Title: Homo sapiens ERMN Ermin

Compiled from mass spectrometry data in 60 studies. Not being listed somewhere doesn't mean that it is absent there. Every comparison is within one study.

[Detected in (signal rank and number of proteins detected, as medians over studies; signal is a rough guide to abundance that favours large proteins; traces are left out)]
• motor cortex [#170 of 3000 (1 study)]
• premotor cortex [#360 of 3700 (1 study)]
• substantia nigra [#510 of 4800 (3 studies, 340 to 520)]
• white matter [#370 of 2000 (6 studies, 180 to 440)]
• brainstem [#630 of 4000 (1 study)]
• entorhinal cortex [#690 of 4800 (1 study)]
• dorsolateral prefrontal cortex [#560 of 2800 (1 study)]
• aortic smooth muscle cells [#870 of 5300 (1 study)]
• medulla oblongata [#700 of 2900 (1 study)]
• brain [#900 of 4700 (5 studies, 160 to 1200)]
• parietal cortex [#840 of 3700 (1 study)]
• hippocampus [#910 of 4100 (4 studies, 450 to 1400)]
• sensorimotor cortex [#840 of 3200 (1 study)]
• frontal cortex [#910 of 3700 (5 studies, 250 to 2800)]
• occipital cortex [#930 of 3800 (1 study)]
• perirhinal cortex [#1100 of 4900 (1 study)]
• prefrontal cortex [#620 of 1600 (3 studies, 480 to 4200)]
• cerebral cortex [#1200 of 5500 (5 studies, 230 to 1800)]
• CA1 region of hippocampus [#1200 of 5300 (1 study)]
• middle temporal gyrus [#1100 of 3200 (1 study)]
• glioblastoma tumor [#1100 of 3100 (1 study)]
• temporal cortex [#1700 of 4800 (2 studies, 1600 to 1800)]
• temporal lobe [#1500 of 3800 (1 study)]
• olfactory bulb [#1600 of 3300 (1 study)]
• glioblastoma [#1800 of 4300 (2 studies, 140 to 3400)]
• iPSC-derived retinal pigment epithelium [#2800 of 7600 (1 study)]
• HAP1 cells [#2900 of 7600 (5 studies, 1800 to 3900)]
• cerebellum [#2100 of 3700 (4 studies, 730 to 2200)]
• hCMEC/D3 cells [#2000 of 3200 (1 study)]
• high-grade glioma [#2400 of 4600 (1 study)]
• hippocampal graft (Homo sapiens with Mus musculus) [#3600 of 7600 (1 study)]
• lung [#4200 of 8800 (1 study)]
• retinal pigment epithelium [#4200 of 7100 (1 study)]

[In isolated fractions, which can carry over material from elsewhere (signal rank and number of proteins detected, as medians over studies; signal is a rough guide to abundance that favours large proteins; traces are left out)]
• hippocampus, lysis buffer extract [#160 of 4300 (1 study)]
• hippocampus, RIPA buffer extract [#200 of 4200 (1 study)]
• retinal pigment epithelium, mitochondria-enriched fraction [#210 of 4100 (1 study)]
• frontal cortex, sarkosyl-insoluble fraction [#150 of 720 (1 study)]
• brain white matter, myelin [#610 of 4600 (1 study)]
• middle frontal gyrus, membranes [#420 of 1700 (1 study)]
• frontal cortex, aggregate-depleted supernatant [#400 of 1500 (1 study)]
• spinal cord, synaptoneurosomes [#830 of 5500 (1 study)]
• retina, lysis buffer extract [#870 of 4400 (1 study)]
• white matter, extracellular vesicles [#870 of 3500 (1 study)]
• cerebral cortex, synaptoneurosomes [#1200 of 5400 (1 study)]
• angular gyrus, sarkosyl-insoluble fraction [#1100 of 4000 (1 study)]

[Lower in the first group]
• brain organoids derived from human induced pluripotent stem cells | prototypic OROV BeAn infection vs mock | 2.3x (n=3)
• human induced pluripotent stem cell-derived retinal pigment epithelium monolayers | 48 h after enzymatic dissociation vs undissociated monolayer | 1.9x (n=3)
• laser-microdissected formalin-fixed post-mortem human brain tissue | MS chronic inactive lesion vs control white matter | 37x (n=3)
• laser-microdissected formalin-fixed post-mortem human brain tissue | MS chronic inactive lesion vs MS periplaque white matter | 24x (n=3)

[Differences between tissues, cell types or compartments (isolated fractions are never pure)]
• cortical brain tissue of healthy adult humans | isolated cerebral vessels vs bulk cortical tissue | 25x lower (n=4)
• Homo sapiens white matter | purified myelin vs white matter homogenate | 2.3x lower (n=2)
• laser-microdissected formalin-fixed post-mortem human brain tissue | white matter vs cortex in control brain | 17x higher (n=3)